Mytilus galloprovincialis MGAL_10B038562, Elongation factor 1-gamma [A0A8B6FH66]

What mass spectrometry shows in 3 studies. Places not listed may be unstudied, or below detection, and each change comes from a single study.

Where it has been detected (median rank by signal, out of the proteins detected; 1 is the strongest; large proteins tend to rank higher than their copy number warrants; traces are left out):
  oocytes	no. 78 of 2700 (1 study)
  gill	no. 120 of 3600 (1 study)
  hemocytes	no. 210 of 1100 (1 study)